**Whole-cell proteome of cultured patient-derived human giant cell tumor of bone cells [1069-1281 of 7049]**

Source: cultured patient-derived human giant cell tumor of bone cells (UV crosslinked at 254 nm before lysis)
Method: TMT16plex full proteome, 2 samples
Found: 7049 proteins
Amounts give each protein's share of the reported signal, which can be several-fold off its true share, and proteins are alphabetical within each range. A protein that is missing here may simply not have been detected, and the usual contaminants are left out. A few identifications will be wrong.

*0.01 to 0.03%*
AAMP; ABCF2; ACOT9; ACY1; AIFM1; AIMP1; AKR7A2; ALDH1B1; ALDH9A1; AMPD2; ANKRD17; ANXA7; AP1B1; AP2M1; APRT; ARFGAP2; ARHGAP17; ARID1A; ARMC6; ARPC1A; ARPC3; ATP2B1; ATP5PB; ATP6V1C1; ATXN2; BAG3; BCCIP.
BIRC6; CDC23; CENPE; CHAMP1; CHERP; CHMP2B; CLASP1; CLIC4; COPG2; COPS2; COPS3; CRK; CTPS1; CTSB; CUL5; CUX1; CZIB; DARS2; DCAF13; DDB2; DDOST; DDX23; DDX39B; DDX56; DHX37; DIDO1; DIS3L2.
DNAJA1; ECE1; EDC4; EDF1; EDIL3; EEF1A2; EHBP1; EIF3J; EIF6; ELP2; ETF1; EXOC8; FAM50A; FARSA; FHOD1; FLOT2; FUS; GALE; GIGYF2; GLUD1; GNL2; GNL3; GNPDA1; GNS; GRIPAP1; GTF3C1; GYS1.
HEXA; HMMR; HOOK3; IDH3B; ITGA5; ITGAV; ITPR3; KIF15; L1RE1; LAMC1; LGALS3BP; LIMA1; LMAN2; LOC728395; LRRC40; LRRC59; LSG1; MACROH2A1; MAD2L1; MANF; MAP3K20; MAT2B; METAP1; MLLT4; MMP14; MMS19; MOB3A.
MOGS; MRPL3; MRPL37; MRPS2; MTDH; MYO1D; NAA25; NBN; NCAM1; NCLN; NDUFS3; NME7; NRDC; NT5DC1; NUDT21; NUP188; OCIAD1; OGT; OPA1; OPTN; OSBPL3; PAFAH1B3; PAK1IP1; PAPSS1; PARK7; PCBP2; PCYOX1.
PDAP1; PDLIM5; PDLIM7; PGM3; PIP4K2C; PLRG1; PMPCA; PNO1; POLD1; PPA1; PPIL1; PPP4R1; PPP6C; PSPC1; PTBP1; PUS7; RAB10; RAB8B; RABGAP1; RBM22; RBM26; REPS1; RNF40; RPL18; RPL18A; RPL19; RPL27.
RPL30; RPL34; RPL36; RRP1B; RTF1; RTN4; S100A10; SAMD9; SARS1; SCARB2; SDCBP; SEC22B; SEC23B; SF3A2; SMARCA2; SMARCA4; SMS; SNRPA; SNX1; SPECC1L; SRP14; SRSF4; STAU1; STOML2; STX5; SURF4; SYNE2.
TBCE; THUMPD1; TM9SF2; TNPO3; TOMM40; TOR1AIP1; TRA2B; TRIO; U2SURP; UBE2M; UBE2N; UBE2O; UBE3A; UBLCP1; UCHL5; USP47; VTA1; WASHC5; WDR46; XAB2; YTHDC1; YWHAG; ZNF598; ZW10.